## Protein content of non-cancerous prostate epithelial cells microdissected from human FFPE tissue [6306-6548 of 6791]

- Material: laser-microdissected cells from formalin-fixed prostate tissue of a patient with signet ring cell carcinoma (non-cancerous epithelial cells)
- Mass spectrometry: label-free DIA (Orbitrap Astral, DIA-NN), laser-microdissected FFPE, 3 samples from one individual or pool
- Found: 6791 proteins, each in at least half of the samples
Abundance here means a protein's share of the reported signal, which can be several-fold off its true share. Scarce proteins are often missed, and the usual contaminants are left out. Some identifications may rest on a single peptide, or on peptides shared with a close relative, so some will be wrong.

6306. TANC2 (Protein TANC2) [Q9HCD6] [5.9 ppm]
6307. MARK3 (MAP/microtubule affinity-regulating kinase 3) [P27448] [5.9 ppm]
6308. THEMIS2 (Protein THEMIS2) [Q5TEJ8] [5.9 ppm]
6309. UNG (Uracil-DNA glycosylase) [P13051] [5.9 ppm]
6310. MAP7D2 (MAP7 domain-containing protein 2) [Q96T17] [5.8 ppm]
6311. SPDL1 (Protein Spindly) [Q96EA4] [5.8 ppm]
6312. KIAA0513 (Uncharacterized protein KIAA0513) [O60268] [5.8 ppm]
6313. PLCZ1 (1-phosphatidylinositol 4,5-bisphosphate phosphodiesterase zeta-1) [Q86YW0] [5.8 ppm]
6314. SGPP2 (Sphingosine-1-phosphate phosphatase 2) [Q8IWX5] [5.8 ppm]
6315. ACBD6 (Acyl-CoA-binding domain-containing protein 6) [Q9BR61] [5.8 ppm]
6316. NEO1 (Neogenin) [Q92859] [5.8 ppm]
6317. TMEM219 (Insulin-like growth factor-binding protein 3 receptor) [Q86XT9] [5.8 ppm]
6318. PHC2 (Polyhomeotic-like protein 2) [Q8IXK0] [5.8 ppm]
6319. PTPRG (Receptor-type tyrosine-protein phosphatase gamma) [P23470] [5.8 ppm]
6320. PTCD1 (Pentatricopeptide repeat-containing protein 1, mitochondrial) [O75127] [5.8 ppm]
6321. SMC2 (Structural maintenance of chromosomes protein 2) [O95347] [5.8 ppm]
6322. WDR73 (Integrator complex assembly factor WDR73) [Q6P4I2] [5.8 ppm]
6323. GMFG (Glia maturation factor gamma) [O60234] [5.8 ppm]
6324. NOP53 (Ribosome biogenesis protein NOP53) [Q9NZM5] [5.8 ppm]
6325. MAEA (E3 ubiquitin-protein transferase MAEA) [Q7L5Y9] [5.7 ppm]
6326. CCNC (Cyclin-C) [P24863] [5.7 ppm]
6327. ARSB (Arylsulfatase B) [P15848] [5.7 ppm]
6328. RNPC3 (RNA-binding region-containing protein 3) [Q96LT9] [5.7 ppm]
6329. C2CD2 (C2 domain-containing protein 2) [Q9Y426] [5.7 ppm]
6330. SETX (Probable helicase senataxin) [Q7Z333] [5.7 ppm]
6331. HAUS6 (HAUS augmin-like complex subunit 6) [Q7Z4H7] [5.7 ppm]
6332. ANKRD10 (Ankyrin repeat domain-containing protein 10) [Q9NXR5] [5.7 ppm]
6333. SH3KBP1 (SH3 domain-containing kinase-binding protein 1) [Q96B97] [5.7 ppm]
6334. MICALL2 (MICAL-like protein 2) [Q8IY33] [5.7 ppm]
6335. ABTB2 (Ankyrin repeat and BTB/POZ domain-containing protein 2) [Q8N961] [5.6 ppm]
6336. WNT2B (Protein Wnt-2b) [Q93097] [5.6 ppm]
6337. RNF11 (RING finger protein 11) [Q9Y3C5] [5.6 ppm]
6338. PASK (PAS domain-containing serine/threonine-protein kinase) [Q96RG2] [5.6 ppm]
6339. MAPKAP1 (Target of rapamycin complex 2 subunit MAPKAP1) [Q9BPZ7] [5.6 ppm]
6340. KDM8 (Bifunctional peptidase and arginyl-hydroxylase JMJD5) [Q8N371] [5.6 ppm]
6341. MTMR14 (Phosphatidylinositol-3,5-bisphosphate 3-phosphatase MTMR14) [Q8NCE2] [5.6 ppm]
6342. CDH2 (Cadherin-2) [P19022] [5.6 ppm]
6343. PSTPIP2 (Proline-serine-threonine phosphatase-interacting protein 2) [Q9H939] [5.6 ppm]
6344. GMIP (GEM-interacting protein) [Q9P107] [5.6 ppm]
6345. ZER1 (Protein zer-1 homolog) [Q7Z7L7] [5.6 ppm]
6346. KLHL26 (Kelch-like protein 26) [Q53HC5] [5.6 ppm]
6347. GTF2A1 (Transcription initiation factor IIA subunit 1) [P52655] [5.6 ppm]
6348. OAF (Out at first protein homolog) [Q86UD1] [5.6 ppm]
6349. ZNF830 (Zinc finger protein 830) [Q96NB3] [5.6 ppm]
6350. ALG10 (Dol-P-Glc:Glc(2)Man(9)GlcNAc(2)-PP-Dol alpha-1,2-glucosyltransferase) [Q5BKT4] [5.6 ppm]
6351. MRPL32 (Large ribosomal subunit protein bL32m) [Q9BYC8] [5.6 ppm]
6352. HBG1/HBG2 (Hemoglobin subunit gamma-1) [P69891] [5.6 ppm]
6353. SFT2D2 (Vesicle transport protein SFT2B) [O95562] [5.6 ppm]
6354. KANSL3 (KAT8 regulatory NSL complex subunit 3) [Q9P2N6] [5.6 ppm]
6355. PIP4K2A (Phosphatidylinositol 5-phosphate 4-kinase type-2 alpha) [P48426] [5.5 ppm]
6356. ABT1 (Activator of basal transcription 1) [Q9ULW3] [5.5 ppm]
6357. ALG8 (Dolichyl pyrophosphate Glc1Man9GlcNAc2 alpha-1,3-glucosyltransferase) [Q9BVK2] [5.5 ppm]
6358. PACS2 (Phosphofurin acidic cluster sorting protein 2) [Q86VP3] [5.5 ppm]
6359. TFPT (TCF3 fusion partner) [P0C1Z6] [5.5 ppm]
6360. ZNF787 (Zinc finger protein 787) [Q6DD87] [5.5 ppm]
6361. CACUL1 (CDK2-associated and cullin domain-containing protein 1) [Q86Y37] [5.5 ppm]
6362. MFSD8 (Major facilitator superfamily domain-containing protein 8) [Q8NHS3] [5.5 ppm]
6363. AVEN (Cell death regulator Aven) [Q9NQS1] [5.5 ppm]
6364. MT-CO3 (Cytochrome c oxidase subunit 3) [P00414] [5.5 ppm]
6365. CEP131 (Centrosomal protein of 131 kDa) [Q9UPN4] [5.5 ppm]
6366. CHD8 (Chromodomain-helicase-DNA-binding protein 8) [Q9HCK8] [5.4 ppm]
6367. TSC1 (Hamartin) [Q92574] [5.4 ppm]
6368. RNASEH2B (Ribonuclease H2 subunit B) [Q5TBB1] [5.4 ppm]
6369. PUM2 (Pumilio homolog 2) [Q8TB72] [5.4 ppm]
6370. HCFC2 (Host cell factor 2) [Q9Y5Z7] [5.4 ppm]
6371. S100A16 (Protein S100-A16) [Q96FQ6] [5.4 ppm]
6372. NEFL (Neurofilament light polypeptide) [P07196] [5.4 ppm]
6373. EXOSC1 (Exosome complex component CSL4) [Q9Y3B2] [5.4 ppm]
6374. CAMSAP1 (Calmodulin-regulated spectrin-associated protein 1) [Q5T5Y3] [5.4 ppm]
6375. GPR180 (Integral membrane protein GPR180) [Q86V85] [5.4 ppm]
6376. IGHA2 (Immunoglobulin heavy constant alpha 2) [P01877] [5.4 ppm]
6377. CLK3 (Dual specificity protein kinase CLK3) [P49761] [5.4 ppm]
6378. MYO19 (Unconventional myosin-XIX) [Q96H55] [5.4 ppm]
6379. SZT2 (KICSTOR complex protein SZT2) [Q5T011] [5.4 ppm]
6380. DTWD2 (tRNA-uridine aminocarboxypropyltransferase 2) [Q8NBA8] [5.3 ppm]
6381. CEP76 (Centrosomal protein of 76 kDa) [Q8TAP6] [5.3 ppm]
6382. ARL6IP6 (ADP-ribosylation factor-like protein 6-interacting protein 6) [Q8N6S5] [5.3 ppm]
6383. LPXN (Leupaxin) [O60711] [5.3 ppm]
6384. IDNK (Probable gluconokinase) [Q5T6J7] [5.3 ppm]
6385. TRIM62 (E3 ubiquitin-protein ligase TRIM62) [Q9BVG3] [5.3 ppm]
6386. KPTN (KICSTOR complex protein kaptin) [Q9Y664] [5.3 ppm]
6387. CAMKK2 (Calcium/calmodulin-dependent protein kinase kinase 2) [Q96RR4] [5.3 ppm]
6388. TMEM161A (Transmembrane protein 161A) [Q9NX61] [5.3 ppm]
6389. HSPA12B (Heat shock 70 kDa protein 12B) [Q96MM6] [5.3 ppm]
6390. SERAC1 (Protein SERAC1) [Q96JX3] [5.3 ppm]
6391. GNA12 (Guanine nucleotide-binding protein subunit alpha-12) [Q03113] [5.3 ppm]
6392. RBM19 (Probable RNA-binding protein 19) [Q9Y4C8] [5.3 ppm]
6393. MED15 (Mediator of RNA polymerase II transcription subunit 15) [Q96RN5] [5.3 ppm]
6394. SGCD (Delta-sarcoglycan) [Q92629] [5.3 ppm]
6395. TMEM184C (Transmembrane protein 184C) [Q9NVA4] [5.2 ppm]
6396. HGSNAT (Heparan-alpha-glucosaminide N-acetyltransferase) [Q68CP4] [5.2 ppm]
6397. ALG3 (Dol-P-Man:Man(5)GlcNAc(2)-PP-Dol alpha-1,3-mannosyltransferase) [Q92685] [5.2 ppm]
6398. RENBP (N-acylglucosamine 2-epimerase) [P51606] [5.2 ppm]
6399. MCL1 (Induced myeloid leukemia cell differentiation protein Mcl-1) [Q07820] [5.2 ppm]
6400. B3GNT3 (N-acetyllactosaminide beta-1,3-N-acetylglucosaminyltransferase 3) [Q9Y2A9] [5.2 ppm]
6401. NEIL2 (Endonuclease 8-like 2) [Q969S2] [5.2 ppm]
6402. USP34 (Ubiquitin carboxyl-terminal hydrolase 34) [Q70CQ2] [5.2 ppm]
6403. PIGU (GPI-anchor transamidase component PIGU) [Q9H490] [5.2 ppm]
6404. MPHOSPH8 (M-phase phosphoprotein 8) [Q99549] [5.2 ppm]
6405. FERRY3 (Ferry endosomal RAB5 effector complex subunit 3) [Q9NQ89] [5.2 ppm]
6406. RFK (Riboflavin kinase) [Q969G6] [5.2 ppm]
6407. NOL12 (Nucleolar protein 12) [Q9UGY1] [5.2 ppm]
6408. MAPK8 (Mitogen-activated protein kinase 8) [P45983] [5.1 ppm]
6409. CRACR2B (EF-hand calcium-binding domain-containing protein 4A) [Q8N4Y2] [5.1 ppm]
6410. HOXA13/HOXC13 (Homeobox protein Hox-A13) [P31271] [5.1 ppm]
6411. TSR2 (Pre-rRNA-processing protein TSR2 homolog) [Q969E8] [5.1 ppm]
6412. TYW5 (tRNA wybutosine-synthesizing protein 5) [A2RUC4] [5.1 ppm]
6413. UBE2D1/UBE2D4 (Ubiquitin-conjugating enzyme E2 D1) [P51668] [5.1 ppm]
6414. NEFM (Neurofilament medium polypeptide) [P07197] [5.1 ppm]
6415. ARID5B (AT-rich interactive domain-containing protein 5B) [Q14865] [5.1 ppm]
6416. SLC2A8 (Solute carrier family 2, facilitated glucose transporter member 8) [Q9NY64] [5.1 ppm]
6417. TEP1 (Telomerase protein component 1) [Q99973] [5.1 ppm]
6418. CSNK1E (Casein kinase I isoform epsilon) [P49674] [5.1 ppm]
6419. CHD1 (Chromodomain-helicase-DNA-binding protein 1) [O14646] [5.1 ppm]
6420. MTMR10 (Myotubularin-related protein 10) [Q9NXD2] [5.1 ppm]
6421. PEX26 (Peroxisome assembly protein 26) [Q7Z412] [5.1 ppm]
6422. GNPNAT1 (Glucosamine 6-phosphate N-acetyltransferase) [Q96EK6] [5.1 ppm]
6423. SLC35E2B (Solute carrier family 35 member E2B) [P0CK96] [5.1 ppm]
6424. GEMIN6 (Gem-associated protein 6) [Q8WXD5] [5 ppm]
6425. REG4 (Regenerating islet-derived protein 4) [Q9BYZ8] [5 ppm]
6426. RAB11FIP4 (Rab11 family-interacting protein 4) [Q86YS3] [5 ppm]
6427. SSNA1 (Microtubule nucleation factor SSNA1) [O43805] [5 ppm]
6428. WAS (Actin nucleation-promoting factor WAS) [P42768] [5 ppm]
6429. DAXX (Death domain-associated protein 6) [Q9UER7] [5 ppm]
6430. ABHD5 (1-acylglycerol-3-phosphate O-acyltransferase ABHD5) [Q8WTS1] [5 ppm]
6431. ABI3BP (Target of Nesh-SH3) [Q7Z7G0] [5 ppm]
6432. CALCOCO2 (Calcium-binding and coiled-coil domain-containing protein 2) [Q13137] [5 ppm]
6433. TP53BP2 (Apoptosis-stimulating of p53 protein 2) [Q13625] [5 ppm]
6434. BCL9 (B-cell CLL/lymphoma 9 protein) [O00512] [5 ppm]
6435. SLC7A1 (High affinity cationic amino acid transporter 1) [P30825] [5 ppm]
6436. SARAF (Store-operated calcium entry-associated regulatory factor) [Q96BY9] [5 ppm]
6437. PTRH1 (Peptidyl-tRNA hydrolase) [Q86Y79] [5 ppm]
6438. NCCRP1 (F-box only protein 50) [Q6ZVX7] [5 ppm]
6439. DYSF (Dysferlin) [O75923] [4.9 ppm]
6440. AIRIM (AFG2-interacting ribosome maturation factor) [Q9NX04] [4.9 ppm]
6441. IMPA2 (Inositol monophosphatase 2) [O14732] [4.9 ppm]
6442. SMG7 (Nonsense-mediated mRNA decay factor SMG7) [Q92540] [4.9 ppm]
6443. PDCD2L (Programmed cell death protein 2-like) [Q9BRP1] [4.9 ppm]
6444. REPIN1 (DNA-binding protein REPIN1) [Q9BWE0] [4.9 ppm]
6445. TRIM41 (E3 ubiquitin-protein ligase TRIM41) [Q8WV44] [4.9 ppm]
6446. SH3BP1 (SH3 domain-binding protein 1) [Q9Y3L3] [4.9 ppm]
6447. NRP1 (Neuropilin-1) [O14786] [4.9 ppm]
6448. CD151 (CD151 antigen) [P48509] [4.9 ppm]
6449. RAD17 (Cell cycle checkpoint protein RAD17) [O75943] [4.9 ppm]
6450. TSR3 (18S rRNA aminocarboxypropyltransferase) [Q9UJK0] [4.9 ppm]
6451. STRADA (Isoform of Q7RTN6, STE20 related adaptor alpha) [J3KSA2] [4.9 ppm]
6452. EMILIN2 (EMILIN-2) [Q9BXX0] [4.8 ppm]
6453. ATAD2 (ATPase family AAA domain-containing protein 2) [Q6PL18] [4.8 ppm]
6454. GTF2H2/GTF2H2C (General transcription factor IIH subunit 2) [Q13888] [4.8 ppm]
6455. CIP2A (Protein CIP2A) [Q8TCG1] [4.8 ppm]
6456. TGFB1I1 (Transforming growth factor beta-1-induced transcript 1 protein) [O43294] [4.8 ppm]
6457. CES2 (Cocaine esterase) [O00748] [4.8 ppm]
6458. OBSCN (Obscurin) [Q5VST9] [4.8 ppm]
6459. ZNFX1 (NFX1-type zinc finger-containing protein 1) [Q9P2E3] [4.8 ppm]
6460. PXDN (Peroxidasin homolog) [Q92626] [4.8 ppm]
6461. SLC2A9 (Solute carrier family 2, facilitated glucose transporter member 9) [Q9NRM0] [4.8 ppm]
6462. LLPH (Protein LLP homolog) [Q9BRT6] [4.8 ppm]
6463. PNPLA2 (Patatin-like phospholipase domain-containing protein 2) [Q96AD5] [4.8 ppm]
6464. FASTKD1 (FAST kinase domain-containing protein 1, mitochondrial) [Q53R41] [4.7 ppm]
6465. UBAP2 (Ubiquitin-associated protein 2) [Q5T6F2] [4.7 ppm]
6466. IBTK (Inhibitor of Bruton tyrosine kinase) [Q9P2D0] [4.7 ppm]
6467. MAD2L1BP (MAD2L1-binding protein) [Q15013] [4.7 ppm]
6468. LEFTY2 (Left-right determination factor 2) [O00292] [4.7 ppm]
6469. RPP38 (Ribonuclease P protein subunit p38) [P78345] [4.7 ppm]
6470. CHAF1B (Chromatin assembly factor 1 subunit B) [Q13112] [4.7 ppm]
6471. CDK6 (Cyclin-dependent kinase 6) [Q00534] [4.7 ppm]
6472. KMT2B (Histone-lysine N-methyltransferase 2B) [Q9UMN6] [4.7 ppm]
6473. ATG2A (Autophagy-related protein 2 homolog A) [Q2TAZ0] [4.7 ppm]
6474. FAM241A (Uncharacterized protein FAM241A) [Q8N8J7] [4.7 ppm]
6475. FAR2 (Fatty acyl-CoA reductase 2) [Q96K12] [4.7 ppm]
6476. POLRMT (DNA-directed RNA polymerase, mitochondrial) [O00411] [4.7 ppm]
6477. SP1 (Transcription factor Sp1) [P08047] [4.6 ppm]
6478. POMP (Proteasome maturation protein) [Q9Y244] [4.6 ppm]
6479. ZNF579 (Zinc finger protein 579) [Q8NAF0] [4.6 ppm]
6480. PRKCH (Protein kinase C eta type) [P24723] [4.6 ppm]
6481. AZI2 (5-azacytidine-induced protein 2) [Q9H6S1] [4.6 ppm]
6482. MEX3D (RNA-binding protein MEX3D) [Q86XN8] [4.6 ppm]
6483. NAA35 (N-alpha-acetyltransferase 35, NatC auxiliary subunit) [Q5VZE5] [4.6 ppm]
6484. EHD3 (EH domain-containing protein 3) [Q9NZN3] [4.6 ppm]
6485. YRDC (Threonylcarbamoyl-AMP synthase) [Q86U90] [4.6 ppm]
6486. ZNF24 (Zinc finger protein 24) [P17028] [4.6 ppm]
6487. ASB6 (Ankyrin repeat and SOCS box protein 6) [Q9NWX5] [4.6 ppm]
6488. ICAM1 (Intercellular adhesion molecule 1) [P05362] [4.6 ppm]
6489. TMCC3 (Transmembrane and coiled-coil domain protein 3) [Q9ULS5] [4.6 ppm]
6490. TPPP3 (Tubulin polymerization-promoting protein family member 3) [Q9BW30] [4.6 ppm]
6491. ATP6V1C2 (V-type proton ATPase subunit C 2) [Q8NEY4] [4.6 ppm]
6492. IFITM3 (Interferon-induced transmembrane protein 3) [Q01628] [4.6 ppm]
6493. ATG4C (Cysteine protease ATG4C) [Q96DT6] [4.6 ppm]
6494. IL18R1 (Interleukin-18 receptor 1) [Q13478] [4.6 ppm]
6495. SETD2 (Histone-lysine N-methyltransferase SETD2) [Q9BYW2] [4.5 ppm]
6496. KDM4B (Lysine-specific demethylase 4B) [O94953] [4.5 ppm]
6497. MCF2 (Proto-oncogene DBL) [P10911] [4.5 ppm]
6498. RBPJ (Recombining binding protein suppressor of hairless) [Q06330] [4.5 ppm]
6499. LIPG (Endothelial lipase) [Q9Y5X9] [4.5 ppm]
6500. PEX7 (Peroxisomal targeting signal 2 receptor) [O00628] [4.5 ppm]
6501. RRP15 (RRP15-like protein) [Q9Y3B9] [4.5 ppm]
6502. NAPB (Beta-soluble NSF attachment protein) [Q9H115] [4.5 ppm]
6503. EFNA1 (Ephrin-A1) [P20827] [4.5 ppm]
6504. ATP1A3/ATP1A4 (Sodium/potassium-transporting ATPase subunit alpha-3) [P13637] [4.5 ppm]
6505. PPIP5K1 (Inositol hexakisphosphate and diphosphoinositol-pentakisphosphate kinase 1) [Q6PFW1] [4.5 ppm]
6506. DUS1L (tRNA-dihydrouridine(16/17) synthase [NAD(P)(+)]-like) [Q6P1R4] [4.5 ppm]
6507. PARD3B (Partitioning defective 3 homolog B) [Q8TEW8] [4.4 ppm]
6508. SIRT6 (NAD-dependent protein deacylase sirtuin-6) [Q8N6T7] [4.4 ppm]
6509. SPOCK1 (Testican-1) [Q08629] [4.4 ppm]
6510. EHBP1 (EH domain-binding protein 1) [Q8NDI1] [4.4 ppm]
6511. FLVCR1 (Choline/ethanolamine transporter FLVCR1) [Q9Y5Y0] [4.4 ppm]
6512. ZBTB7A (Zinc finger and BTB domain-containing protein 7A) [O95365] [4.4 ppm]
6513. BEND3 (BEN domain-containing protein 3) [Q5T5X7] [4.4 ppm]
6514. SLC25A21 (Mitochondrial 2-oxodicarboxylate carrier) [Q9BQT8] [4.4 ppm]
6515. PAM (Peptidyl-glycine alpha-amidating monooxygenase) [P19021] [4.3 ppm]
6516. FHIP1A (FHF complex subunit HOOK-interacting protein 1A) [Q05DH4] [4.3 ppm]
6517. ADGRG1 (Adhesion G-protein coupled receptor G1) [Q9Y653] [4.3 ppm]
6518. GCSH (Glycine cleavage system H protein, mitochondrial) [P23434] [4.3 ppm]
6519. CCDC126 (Coiled-coil domain-containing protein 126) [Q96EE4] [4.3 ppm]
6520. SDHD (Succinate dehydrogenase [ubiquinone] cytochrome b small subunit, mitochondrial) [O14521] [4.3 ppm]
6521. ANK1 (Ankyrin-1) [P16157] [4.3 ppm]
6522. EMSY (BRCA2-interacting transcriptional repressor EMSY) [Q7Z589] [4.3 ppm]
6523. MYZAP (Myocardial zonula adherens protein) [P0CAP1] [4.3 ppm]
6524. CEP120 (Centrosomal protein of 120 kDa) [Q8N960] [4.3 ppm]
6525. ZNF652 (Zinc finger protein 652) [Q9Y2D9] [4.3 ppm]
6526. ANKRD35 (Ankyrin repeat domain-containing protein 35) [Q8N283] [4.3 ppm]
6527. PRIM2 (DNA primase large subunit) [P49643] [4.3 ppm]
6528. ZDHHC3 (Palmitoyltransferase ZDHHC3) [Q9NYG2] [4.2 ppm]
6529. COMMD1 (COMM domain-containing protein 1) [Q8N668] [4.2 ppm]
6530. SYF2 (Pre-mRNA-splicing factor SYF2) [O95926] [4.2 ppm]
6531. CLDN12 (Claudin-12) [P56749] [4.2 ppm]
6532. TTC33 (Tetratricopeptide repeat protein 33) [Q6PID6] [4.2 ppm]
6533. PRADC1 (Protease-associated domain-containing protein 1) [Q9BSG0] [4.2 ppm]
6534. INPP5J (Phosphatidylinositol 4,5-bisphosphate 5-phosphatase A) [Q15735] [4.2 ppm]
6535. WRN (Bifunctional 3'-5' exonuclease/ATP-dependent helicase WRN) [Q14191] [4.2 ppm]
6536. INO80 (Chromatin-remodeling ATPase INO80) [Q9ULG1] [4.2 ppm]
6537. DVL3 (Segment polarity protein dishevelled homolog DVL-3) [Q92997] [4.2 ppm]
6538. ZZZ3 (ZZ-type zinc finger-containing protein 3) [Q8IYH5] [4.2 ppm]
6539. SNIP1 (Smad nuclear-interacting protein 1) [Q8TAD8] [4.2 ppm]
6540. INTS15 (Integrator complex subunit 15) [Q96N11] [4.2 ppm]
6541. KMT2D (Histone-lysine N-methyltransferase 2D) [O14686] [4.2 ppm]
6542. SLC4A7 (Sodium bicarbonate cotransporter 3) [Q9Y6M7] [4.2 ppm]
6543. SEC61G (Protein transport protein Sec61 subunit gamma) [P60059] [4.2 ppm]
6544. CDK15 (Cyclin-dependent kinase 15) [Q96Q40] [4.2 ppm]
6545. SASH1 (SAM and SH3 domain-containing protein 1) [O94885] [4.2 ppm]
6546. STEAP1 (STEAP1 protein) [Q9UHE8] [4.2 ppm]
6547. AP4S1 (AP-4 complex subunit sigma-1) [Q9Y587] [4.1 ppm]
6548. ESF1 (ESF1 homolog) [Q9H501] [4.1 ppm]